# Proteome of first-trimester human chorionic villi from elective terminations, 2% SDS extraction [1-384 of 768]

Chorionic villi, the fetal-derived branching structures of the early placenta, were dissected under magnification from material obtained at elective terminations of normal pregnancies at 8–11 weeks of gestation, then washed in saline. Proteins were solubilized in a 2% SDS buffer. The detergent was removed by a brief gel electrophoresis run that concentrates all proteins into a single band without separating them, and that band was digested with trypsin for shotgun LC-MS/MS. Villi are covered by trophoblast, which makes placental hormones and steroids, and are bathed in maternal plasma; full maternal blood flow to them is established only near the end of the first trimester.

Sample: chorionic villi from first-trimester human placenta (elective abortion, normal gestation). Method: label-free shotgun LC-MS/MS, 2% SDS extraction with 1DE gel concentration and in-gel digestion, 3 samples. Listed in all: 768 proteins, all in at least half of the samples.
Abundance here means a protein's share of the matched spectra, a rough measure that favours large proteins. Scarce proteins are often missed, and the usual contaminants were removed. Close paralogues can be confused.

Keratin, type II cytoskeletal 8 (KRT8)  27000 ppm
Actin, cytoplasmic 1 (ACTB)  20000 ppm
Endoplasmic reticulum chaperone BiP (HSPA5)  17000 ppm
Protein disulfide-isomerase A3 (PDIA3)  17000 ppm
Protein disulfide-isomerase (P4HB)  16000 ppm
Keratin, type I cytoskeletal 18 (KRT18)  15000 ppm
Keratin, type I cytoskeletal 19 (KRT19)  15000 ppm
Endoplasmin (HSP90B1)  14000 ppm
Serotransferrin (TF)  14000 ppm
Fibrinogen beta chain (FGB)  13000 ppm
Vimentin (VIM)  12000 ppm
Prelamin-A/C (LMNA)  11000 ppm
Annexin A2 (ANXA2)  9700 ppm
Protein-glutamine gamma-glutamyltransferase 2 (TGM2)  8900 ppm
Annexin A1 (ANXA1)  8600 ppm
Alpha-actinin-4 (ACTN4)  8200 ppm
Annexin A6 (ANXA6)  8100 ppm
Alpha-1-antitrypsin (SERPINA1)  7900 ppm
Heat shock cognate 71 kDa protein (HSPA8)  7400 ppm
Myosin-9 (MYH9)  7000 ppm
Ezrin (EZR)  7000 ppm
Calreticulin (CALR)  6900 ppm
Keratin, type II cytoskeletal 7 (KRT7)  6700 ppm
Fibrinogen alpha chain (FGA)  6600 ppm
Fibrinogen gamma chain (FGG)  6500 ppm
Tubulin beta chain (TUBB)  6300 ppm
ATP synthase F(1) complex subunit beta, mitochondrial (ATP5F1B)  6300 ppm
ATP synthase F(1) complex subunit alpha, mitochondrial (ATP5F1A)  5900 ppm
Annexin A5 (ANXA5)  5700 ppm
Heat shock protein HSP 90-alpha (HSP90AA1)  5700 ppm
Collagen alpha-3(VI) chain (COL6A3)  5600 ppm
Protein disulfide-isomerase A4 (PDIA4)  5600 ppm
Aromatase (CYP19A1)  5500 ppm
60 kDa heat shock protein, mitochondrial (HSPD1)  5500 ppm
Dolichyl-diphosphooligosaccharide--protein glycosyltransferase subunit 1 (RPN1)  5500 ppm
Tubulin alpha-1B chain (TUBA1B)  5200 ppm
Chorionic somatomammotropin hormone 1 (CSH1)  5100 ppm
Clathrin heavy chain 1 (CLTC)  5000 ppm
Amine oxidase [flavin-containing] A (MAOA)  5000 ppm
Neutral alpha-glucosidase AB (GANAB)  4800 ppm
Very long-chain specific acyl-CoA dehydrogenase, mitochondrial (ACADVL)  4500 ppm
Isocitrate dehydrogenase [NADP], mitochondrial (IDH2)  4400 ppm
Transitional endoplasmic reticulum ATPase (VCP)  4300 ppm
Calnexin (CANX)  4300 ppm
Cytoskeleton-associated protein 4 (CKAP4)  4300 ppm
Complement C3 (C3)  4200 ppm
Peptidyl-prolyl cis-trans isomerase B (PPIB)  4100 ppm
3 beta-hydroxysteroid dehydrogenase/Delta 5-->4-isomerase type 1 (HSD3B1)  3900 ppm
Elongation factor 1-alpha 1 (EEF1A1)  3800 ppm
Annexin A4 (ANXA4)  3700 ppm
Collagen alpha-1(VI) chain (COL6A1)  3700 ppm
Histone H2B type 1-D (H2BC5)  3700 ppm
Fibronectin (FN1)  3600 ppm
Alpha-1-antichymotrypsin (SERPINA3)  3500 ppm
Hemoglobin subunit beta (HBB)  3400 ppm
Protein disulfide-isomerase A6 (PDIA6)  3400 ppm
Endoplasmic reticulum resident protein 44 (ERP44)  3400 ppm
Hypoxia up-regulated protein 1 (HYOU1)  3400 ppm
Histone H4 (H4C1)  3400 ppm
Cholesterol side-chain cleavage enzyme, mitochondrial (CYP11A1)  3200 ppm
Alpha-enolase (ENO1)  3200 ppm
Plasma protease C1 inhibitor (SERPING1)  3200 ppm
Protein ERGIC-53 (LMAN1)  3100 ppm
Ribosome-binding protein 1 (RRBP1)  3100 ppm
Mannosyl-oligosaccharide glucosidase (MOGS)  3000 ppm
Malate dehydrogenase, mitochondrial (MDH2)  3000 ppm
Serpin H1 (SERPINH1)  2900 ppm
Elongation factor 2 (EEF2)  2900 ppm
Immunoglobulin heavy constant gamma 2 (IGHG2)  2900 ppm
Steryl-sulfatase (STS)  2900 ppm
Pyruvate kinase PKM (PKM)  2800 ppm
Heterogeneous nuclear ribonucleoproteins A2/B1 (HNRNPA2B1)  2700 ppm
Glyceraldehyde-3-phosphate dehydrogenase (GAPDH)  2700 ppm
Histone H3.2 (H3C15)  2700 ppm
Ras GTPase-activating-like protein IQGAP1 (IQGAP1)  2700 ppm
Transferrin receptor protein 1 (TFRC)  2600 ppm
Trifunctional enzyme subunit alpha, mitochondrial (HADHA)  2600 ppm
Stress-70 protein, mitochondrial (HSPA9)  2600 ppm
Myosin-10 (MYH10)  2600 ppm
14-3-3 protein zeta/delta (YWHAZ)  2500 ppm
Filamin-A (FLNA)  2500 ppm
Peroxiredoxin-1 (PRDX1)  2500 ppm
Heat shock protein beta-1 (HSPB1)  2500 ppm
11-beta-hydroxysteroid dehydrogenase type 2 (HSD11B2)  2500 ppm
Immunoglobulin kappa light chain (P0DOX7)  2400 ppm
Lumican (LUM)  2400 ppm
Fructose-bisphosphate aldolase A (ALDOA)  2400 ppm
Pregnancy-specific beta-1-glycoprotein 9 (PSG9)  2400 ppm
2-hydroxyacyl-CoA lyase 2 (ILVBL)  2400 ppm
Vinculin (VCL)  2300 ppm
Heat shock 70 kDa protein 1A (HSPA1A)  2300 ppm
Gelsolin (GSN)  2300 ppm
Small ribosomal subunit protein uS3 (RPS3)  2300 ppm
Elongation factor Tu, mitochondrial (TUFM)  2200 ppm
Fibulin-1 (FBLN1)  2200 ppm
Desmin (DES)  2200 ppm
Lamin-B2 (LMNB2)  2200 ppm
Heterogeneous nuclear ribonucleoproteins C1/C2 (HNRNPC)  2200 ppm
ADP/ATP translocase 2 (SLC25A5)  2200 ppm
Hemoglobin subunit alpha (HBA1)  2200 ppm
Lamin-B1 (LMNB1)  2100 ppm
Alpha-actinin-1 (ACTN1)  2100 ppm
Phosphoglycerate kinase 1 (PGK1)  2100 ppm
Delta-1-pyrroline-5-carboxylate dehydrogenase, mitochondrial (ALDH4A1)  2100 ppm
Staphylococcal nuclease domain-containing protein 1 (SND1)  2100 ppm
Haptoglobin (HP)  2000 ppm
Heat shock protein HSP 90-beta (HSP90AB1)  2000 ppm
17-beta-hydroxysteroid dehydrogenase type 1 (HSD17B1)  2000 ppm
Collagen alpha-1(XIV) chain (COL14A1)  2000 ppm
Trifunctional enzyme subunit beta, mitochondrial (HADHB)  2000 ppm
Collagen alpha-2(VI) chain (COL6A2)  2000 ppm
2-oxoglutarate dehydrogenase complex component E1 (OGDH)  2000 ppm
Actin, aortic smooth muscle (ACTA2)  1900 ppm
NADH-cytochrome b5 reductase 1 (CYB5R1)  1900 ppm
Hemoglobin subunit gamma-2 (HBG2)  1900 ppm
Elongation factor 1-gamma (EEF1G)  1900 ppm
Histone H1.2 (H1-2)  1900 ppm
Dolichyl-diphosphooligosaccharide--protein glycosyltransferase 48 kDa subunit (DDOST)  1900 ppm
Glucosidase 2 subunit beta (PRKCSH)  1900 ppm
Vitamin D-binding protein (GC)  1800 ppm
Aconitate hydratase, mitochondrial (ACO2)  1800 ppm
Protein disulfide-isomerase A5 (PDIA5)  1800 ppm
NADPH--cytochrome P450 reductase (POR)  1700 ppm
ATP-dependent RNA helicase A (DHX9)  1700 ppm
Nidogen-2 (NID2)  1700 ppm
Transketolase (TKT)  1700 ppm
Creatine kinase U-type, mitochondrial (CKMT1A)  1700 ppm
Ubiquitin-ribosomal protein eL40 fusion protein (UBA52)  1700 ppm
Hemopexin (HPX)  1700 ppm
Heterogeneous nuclear ribonucleoprotein A1 (HNRNPA1)  1700 ppm
Large ribosomal subunit protein uL10 (RPLP0)  1700 ppm
Nucleolin (NCL)  1600 ppm
L-lactate dehydrogenase B chain (LDHB)  1600 ppm
AP-2 complex subunit alpha-1 (AP2A1)  1600 ppm
Non-selective voltage-gated ion channel VDAC1 (VDAC1)  1600 ppm
Plasminogen (PLG)  1600 ppm
Glutamate dehydrogenase 1, mitochondrial (GLUD1)  1500 ppm
Laminin subunit gamma-1 (LAMC1)  1500 ppm
14-3-3 protein epsilon (YWHAE)  1500 ppm
Vitronectin (VTN)  1500 ppm
Coagulation factor XIII A chain (F13A1)  1500 ppm
Small ribosomal subunit protein eS1 (RPS3A)  1500 ppm
Immunoglobulin heavy constant alpha 1 (IGHA1)  1500 ppm
UDP-glucose:glycoprotein glucosyltransferase 1 (UGGT1)  1500 ppm
Eukaryotic initiation factor 4A-I (EIF4A1)  1500 ppm
Decorin (DCN)  1400 ppm
X-ray repair cross-complementing protein 6 (XRCC6)  1400 ppm
Small ribosomal subunit protein eS4, X isoform (RPS4X)  1400 ppm
Large ribosomal subunit protein uL4 (RPL4)  1400 ppm
Heterogeneous nuclear ribonucleoprotein M (HNRNPM)  1400 ppm
Nidogen-1 (NID1)  1400 ppm
Ras-related protein Rab-1A (RAB1A)  1400 ppm
Dihydrolipoyllysine-residue succinyltransferase component of 2-oxoglutarate dehydrogenase complex, mitochondrial (DLST)  1300 ppm
Alpha-aminoadipic semialdehyde dehydrogenase (ALDH7A1)  1300 ppm
Heterogeneous nuclear ribonucleoprotein A3 (HNRNPA3)  1300 ppm
Hexokinase-1 (HK1)  1300 ppm
Adipocyte plasma membrane-associated protein (APMAP)  1300 ppm
Histone H1.5 (H1-5)  1300 ppm
Peroxisomal multifunctional enzyme type 2 (HSD17B4)  1300 ppm
Annexin A3 (ANXA3)  1300 ppm
Adenylyl cyclase-associated protein 1 (CAP1)  1300 ppm
Alpha-2-HS-glycoprotein (AHSG)  1300 ppm
Protein O-glucosyltransferase 3 (POGLUT3)  1300 ppm
Erlin-2 (ERLIN2)  1300 ppm
Complement C4-A (C4A)  1200 ppm
Small ribosomal subunit protein RACK1 (RACK1)  1200 ppm
Dolichyl-diphosphooligosaccharide--protein glycosyltransferase subunit 2 (RPN2)  1200 ppm
MICOS complex subunit MIC60 (IMMT)  1200 ppm
Plectin (PLEC)  1200 ppm
Small ribosomal subunit protein uS2 (RPSA)  1200 ppm
Heterogeneous nuclear ribonucleoprotein U (HNRNPU)  1200 ppm
Non-selective voltage-gated ion channel VDAC2 (VDAC2)  1200 ppm
Small ribosomal subunit protein uS5 (RPS2)  1200 ppm
Large ribosomal subunit protein eL8 (RPL7A)  1200 ppm
Prohibitin-2 (PHB2)  1200 ppm
Laminin subunit beta-1 (LAMB1)  1200 ppm
Dihydrolipoyl dehydrogenase, mitochondrial (DLD)  1200 ppm
Heterogeneous nuclear ribonucleoprotein K (HNRNPK)  1200 ppm
UTP--glucose-1-phosphate uridylyltransferase (UGP2)  1200 ppm
Transforming growth factor-beta-induced protein ig-h3 (TGFBI)  1200 ppm
Aldo-keto reductase family 1 member B1 (AKR1B1)  1100 ppm
Immunoglobulin lambda-1 light chain (P0DOX8)  1100 ppm
Interleukin enhancer-binding factor 3 (ILF3)  1100 ppm
Pregnancy-specific beta-1-glycoprotein 3 (PSG3)  1100 ppm
Histone H2A type 1-B/E (H2AC4/H2AC1)  1100 ppm
Large ribosomal subunit protein uL2 (RPL8)  1100 ppm
Peroxiredoxin-6 (PRDX6)  1100 ppm
Uridylate-specific endoribonuclease (ENDOU)  1100 ppm
Filamin-B (FLNB)  1000 ppm
Delta(3,5)-Delta(2,4)-dienoyl-CoA isomerase, mitochondrial (ECH1)  1000 ppm
Antithrombin-III (SERPINC1)  1000 ppm
Acetyl-coenzyme A synthetase 2-like, mitochondrial (ACSS1)  1000 ppm
AP-2 complex subunit beta (AP2B1)  1000 ppm
Ceruloplasmin (CP)  1000 ppm
Carbonic anhydrase 1 (CA1)  1000 ppm
Proliferation-associated protein 2G4 (PA2G4)  1000 ppm
Coatomer subunit gamma-1 (COPG1)  990 ppm
Transmembrane protein 43 (TMEM43)  950 ppm
Reticulocalbin-1 (RCN1)  930 ppm
Fumarate hydratase, mitochondrial (FH)  920 ppm
Alpha-2-macroglobulin (A2M)  920 ppm
Large ribosomal subunit protein eL6 (RPL6)  910 ppm
Large ribosomal subunit protein uL30 (RPL7)  910 ppm
Importin subunit beta-1 (KPNB1)  900 ppm
Vesicular integral-membrane protein VIP36 (LMAN2)  890 ppm
Rab GDP dissociation inhibitor beta (GDI2)  890 ppm
X-ray repair cross-complementing protein 5 (XRCC5)  890 ppm
Cytochrome b-c1 complex subunit 2, mitochondrial (UQCRC2)  890 ppm
Amino acid transporter heavy chain SLC3A2 (SLC3A2)  890 ppm
Ras GTPase-activating protein 1 (RASA1)  880 ppm
Lon protease homolog, mitochondrial (LONP1)  880 ppm
Ubiquitin-like modifier-activating enzyme 1 (UBA1)  880 ppm
Triosephosphate isomerase (TPI1)  870 ppm
Coatomer subunit alpha (COPA)  860 ppm
Tropomyosin alpha-4 chain (TPM4)  860 ppm
Versican core protein (VCAN)  840 ppm
Ras-related protein Rab-11A (RAB11A)  840 ppm
Electron transfer flavoprotein subunit alpha, mitochondrial (ETFA)  840 ppm
L-lactate dehydrogenase A chain (LDHA)  840 ppm
Integrin beta-1 (ITGB1)  830 ppm
Integrin alpha-6 (ITGA6)  830 ppm
Cathepsin D (CTSD)  820 ppm
Myoferlin (MYOF)  820 ppm
5'-nucleotidase (NT5E)  820 ppm
Prohibitin 1 (PHB1)  820 ppm
N-acylneuraminate cytidylyltransferase (CMAS)  810 ppm
Heterogeneous nuclear ribonucleoprotein H (HNRNPH1)  800 ppm
Isocitrate dehydrogenase [NADP] cytoplasmic (IDH1)  790 ppm
Actin-related protein 3 (ACTR3)  790 ppm
Guanine nucleotide-binding protein G(I)/G(S)/G(T) subunit beta-2 (GNB2)  770 ppm
Guanine nucleotide-binding protein G(i) subunit alpha-2 (GNAI2)  770 ppm
Basigin (BSG)  770 ppm
Large ribosomal subunit protein uL3 (RPL3)  770 ppm
T-complex protein 1 subunit theta (CCT8)  770 ppm
Cofilin-1 (CFL1)  770 ppm
Adenosylhomocysteinase (AHCY)  760 ppm
Phosphoglucomutase-1 (PGM1)  760 ppm
Reticulon-4 (RTN4)  750 ppm
Core histone macro-H2A.1 (MACROH2A1)  740 ppm
ERO1-like protein alpha (ERO1A)  730 ppm
Heterogeneous nuclear ribonucleoprotein L (HNRNPL)  720 ppm
Adenylate kinase 2, mitochondrial (AK2)  720 ppm
Elongation factor 1-delta (EEF1D)  710 ppm
Leucine-rich repeat-containing protein 59 (LRRC59)  710 ppm
Heterogeneous nuclear ribonucleoprotein D0 (HNRNPD)  710 ppm
Cytosolic non-specific dipeptidase (CNDP2)  710 ppm
Sideroflexin-1 (SFXN1)  700 ppm
Profilin-1 (PFN1)  700 ppm
Hyaluronan and proteoglycan link protein 1 (HAPLN1)  680 ppm
Plastin-2 (LCP1)  680 ppm
Collagen alpha-1(I) chain (COL1A1)  680 ppm
Large ribosomal subunit protein eL13 (RPL13)  680 ppm
Chloride intracellular channel protein 3 (CLIC3)  680 ppm
Peroxiredoxin-4 (PRDX4)  670 ppm
DnaJ homolog subfamily B member 11 (DNAJB11)  670 ppm
Transaldolase (TALDO1)  670 ppm
Small ribosomal subunit protein uS4 (RPS9)  660 ppm
Large ribosomal subunit protein uL18 (RPL5)  650 ppm
Vesicle-trafficking protein SEC22b (SEC22B)  650 ppm
Electron transfer flavoprotein subunit beta (ETFB)  650 ppm
Interleukin enhancer-binding factor 2 (ILF2)  650 ppm
Thioredoxin domain-containing protein 5 (TXNDC5)  650 ppm
Large ribosomal subunit protein uL22 (RPL17)  640 ppm
Tubulin beta-4B chain (TUBB4B)  640 ppm
Vacuolar protein sorting-associated protein 35 (VPS35)  640 ppm
Major vault protein (MVP)  640 ppm
Pyruvate dehydrogenase E1 component subunit alpha, somatic form, mitochondrial (PDHA1)  640 ppm
Leucine-rich PPR motif-containing protein, mitochondrial (LRPPRC)  640 ppm
Transcription intermediary factor 1-beta (TRIM28)  640 ppm
Tissue factor pathway inhibitor 2 (TFPI2)  630 ppm
Clusterin (CLU)  630 ppm
Protein Niban 2 (NIBAN2)  630 ppm
Choriogonadotropin subunit beta variant 1 (CGB1)  630 ppm
Calpain-1 catalytic subunit (CAPN1)  620 ppm
F-actin-capping protein subunit alpha-1 (CAPZA1)  620 ppm
Apolipoprotein D (APOD)  620 ppm
Serine/arginine-rich splicing factor 1 (SRSF1)  620 ppm
Citrate synthase, mitochondrial (CS)  620 ppm
Large ribosomal subunit protein uL1 (RPL10A)  610 ppm
Integrin alpha-V (ITGAV)  610 ppm
Apolipoprotein A-I (APOA1)  610 ppm
Pregnancy-specific beta-1-glycoprotein 4 (PSG4)  600 ppm
Vigilin (HDLBP)  600 ppm
Protein S100-A11 (S100A11)  600 ppm
3-ketoacyl-CoA thiolase, mitochondrial (ACAA2)  600 ppm
Serpin B9 (SERPINB9)  590 ppm
Small ribosomal subunit protein uS10 (RPS20)  590 ppm
Immunoglobulin lambda constant 2 (IGLC2)  580 ppm
Nucleophosmin (NPM1)  570 ppm
Eukaryotic translation initiation factor 2 subunit 3 (EIF2S3)  570 ppm
T-complex protein 1 subunit zeta (CCT6A)  570 ppm
Inositol-3-phosphate synthase 1 (ISYNA1)  570 ppm
GTP-binding nuclear protein Ran (RAN)  570 ppm
Cullin-associated NEDD8-dissociated protein 1 (CAND1)  560 ppm
Large ribosomal subunit protein eL14 (RPL14)  560 ppm
Immunoglobulin heavy constant gamma 3 (IGHG3)  560 ppm
Poly [ADP-ribose] polymerase 1 (PARP1)  560 ppm
Catenin alpha-1 (CTNNA1)  560 ppm
Immunoglobulin heavy constant mu (IGHM)  550 ppm
Cytochrome b-c1 complex subunit 1, mitochondrial (UQCRC1)  550 ppm
3-hydroxyisobutyrate dehydrogenase, mitochondrial (HIBADH)  550 ppm
F-actin-capping protein subunit beta (CAPZB)  540 ppm
Histone H1.0 (H1-0)  540 ppm
Chloride intracellular channel protein 1 (CLIC1)  540 ppm
Small ribosomal subunit protein eS8 (RPS8)  540 ppm
Collagen alpha-2(I) chain (COL1A2)  540 ppm
Endoglin (ENG)  530 ppm
Solute carrier family 2, facilitated glucose transporter member 1 (SLC2A1)  530 ppm
Peroxiredoxin-2 (PRDX2)  520 ppm
Polypyrimidine tract-binding protein 1 (PTBP1)  520 ppm
T-complex protein 1 subunit beta (CCT2)  520 ppm
Sarcoplasmic/endoplasmic reticulum calcium ATPase 2 (ATP2A2)  520 ppm
Leucyl-cystinyl aminopeptidase (LNPEP)  520 ppm
Alpha-1-acid glycoprotein 1 (ORM1)  520 ppm
Eukaryotic initiation factor 4A-II (EIF4A2)  510 ppm
Fascin (FSCN1)  510 ppm
Sodium/potassium-transporting ATPase subunit alpha-1 (ATP1A1)  510 ppm
Mimecan (OGN)  510 ppm
Eukaryotic translation initiation factor 3 subunit E (EIF3E)  510 ppm
Basal cell adhesion molecule (BCAM)  510 ppm
Glutathione S-transferase P (GSTP1)  510 ppm
General vesicular transport factor p115 (USO1)  500 ppm
Regulator of microtubule dynamics protein 3 (RMDN3)  500 ppm
Pigment epithelium-derived factor (SERPINF1)  500 ppm
Protein S100-P (S100P)  500 ppm
Plasminogen activator inhibitor 2 (SERPINB2)  500 ppm
GTP:AMP phosphotransferase AK3, mitochondrial (AK3)  500 ppm
LRP chaperone MESD (MESD)  500 ppm
Isoleucine--tRNA ligase, mitochondrial (IARS2)  500 ppm
Lysosome-associated membrane glycoprotein 1 (LAMP1)  490 ppm
26S proteasome non-ATPase regulatory subunit 2 (PSMD2)  490 ppm
Heterochromatin protein 1-binding protein 3 (HP1BP3)  490 ppm
Coatomer subunit beta (COPB1)  480 ppm
Brain acid soluble protein 1 (BASP1)  480 ppm
Endoplasmic reticulum resident protein 29 (ERP29)  480 ppm
Puromycin-sensitive aminopeptidase (NPEPPS)  480 ppm
Small ribosomal subunit protein uS9 (RPS16)  480 ppm
AP-2 complex subunit mu (AP2M1)  480 ppm
Large ribosomal subunit protein eL18 (RPL18)  470 ppm
Ribonuclease inhibitor (RNH1)  470 ppm
Kininogen-1 (KNG1)  460 ppm
High mobility group protein B1 (HMGB1)  460 ppm
Golgi apparatus protein 1 (GLG1)  460 ppm
EGF-containing fibulin-like extracellular matrix protein 1 (EFEMP1)  460 ppm
Small ribosomal subunit protein eS6 (RPS6)  460 ppm
Talin-1 (TLN1)  450 ppm
Actin-related protein 2 (ACTR2)  450 ppm
Lanosterol synthase (LSS)  450 ppm
B-cell receptor-associated protein 31 (BCAP31)  440 ppm
Lysosome membrane protein 2 (SCARB2)  440 ppm
Alpha-centractin (ACTR1A)  440 ppm
Ras-related protein Rab-7a (RAB7A)  440 ppm
Aspartate aminotransferase, mitochondrial (GOT2)  440 ppm
Purine nucleoside phosphorylase (PNP)  440 ppm
26S proteasome non-ATPase regulatory subunit 1 (PSMD1)  440 ppm
Heterogeneous nuclear ribonucleoprotein R (HNRNPR)  430 ppm
14-3-3 protein beta/alpha (YWHAB)  430 ppm
NADH-cytochrome b5 reductase 3 (CYB5R3)  430 ppm
RNA-splicing ligase RtcB homolog (RTCB)  430 ppm
ATP synthase F(1) complex subunit gamma, mitochondrial (ATP5F1C)  430 ppm
Malate dehydrogenase, cytoplasmic (MDH1)  430 ppm
AP-1 complex subunit beta-1 (AP1B1)  420 ppm
Peptidyl-prolyl cis-trans isomerase A (PPIA)  420 ppm
ADP/ATP translocase 3 (SLC25A6)  420 ppm
Membrane-associated progesterone receptor component 2 (PGRMC2)  420 ppm
Septin-7 (SEPTIN7)  420 ppm
Large ribosomal subunit protein eL15 (RPL15)  420 ppm
14-3-3 protein gamma (YWHAG)  420 ppm
Angiotensinogen (AGT)  420 ppm
Peptidyl-prolyl cis-trans isomerase FKBP11 (FKBP11)  420 ppm
Solute carrier family 25 member 3 (SLC25A3)  410 ppm
Junction plakoglobin (JUP)  410 ppm
Small ribosomal subunit protein uS7 (RPS5)  410 ppm
Heterogeneous nuclear ribonucleoprotein U-like protein 2 (HNRNPUL2)  410 ppm
Phosphoglycerate mutase 1 (PGAM1)  410 ppm
6-phosphogluconate dehydrogenase, decarboxylating (PGD)  410 ppm
Isocitrate dehydrogenase [NAD] subunit alpha, mitochondrial (IDH3A)  410 ppm
Protein transport protein Sec61 subunit alpha isoform 1 (SEC61A1)  410 ppm
EH domain-containing protein 1 (EHD1)  400 ppm
Serine/threonine-protein phosphatase 2A 65 kDa regulatory subunit A alpha isoform (PPP2R1A)  400 ppm
Dipeptidyl peptidase 4 (DPP4)  390 ppm
Calpain-6 (CAPN6)  390 ppm
Apoptosis-inducing factor 1, mitochondrial (AIFM1)  390 ppm
Large ribosomal subunit protein uL11 (RPL12)  390 ppm

The list carries clear trophoblast signatures: the epithelial keratins KRT7, KRT8, KRT18 and KRT19, aromatase (CYP19A1) and 3-beta-hydroxysteroid dehydrogenase (HSD3B1) of placental steroid synthesis, placental lactogen (CSH1), and monoamine oxidase A. Fibrinogen chains, transferrin and complement C3 rank high because villi are bathed in maternal plasma and carry fetal blood, so plasma proteins are part of this material. ER chaperones and protein disulfide-isomerases are prominent, consistent with the heavy secretory load of the syncytiotrophoblast. Values are each protein's share of the sample's spectra, not absolute amounts.